**Rattus norvegicus Icoslg (Inducible T-cell co-stimulator ligand)**

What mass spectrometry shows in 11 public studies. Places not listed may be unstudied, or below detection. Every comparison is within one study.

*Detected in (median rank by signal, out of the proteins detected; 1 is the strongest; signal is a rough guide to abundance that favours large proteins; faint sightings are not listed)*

• urine — no. 45 of 1900 (1 study)
• blood plasma — no. 130 of 670 (2 studies, 100 to 150)
• cerebrospinal fluid — no. 150 of 730 (2 studies, 120 to 170)
• left atrium — no. 3300 of 5600 (1 study)
• right atrium — no. 3400 of 5700 (1 study)
• right ventricle — no. 3500 of 5300 (1 study)
• neurointermediate lobe of pituitary — no. 4500 of 7000 (1 study)
• heart — no. 4500 of 6500 (2 studies, 4400 to 4600)

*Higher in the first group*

• NHE6 knockout vs wild type — hippocampus of young (1.5-month-old) male rats — 1.3× (n=7)
• NHE6 knockout vs wild type — hippocampus of 8.5-month-old male rats — 2× (n=7)
• 6 h after oleic acid vs before treatment — lung tissue of rats — 3.3× (n=3)

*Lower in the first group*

• thapsigargin 200 nM (16 h) vs untreated — rat INS-1E insulinoma cells — 1.5× (n=2)
• thapsigargin 200 nM (24 h) vs untreated — rat INS-1E insulinoma cells — 1.7× (n=2)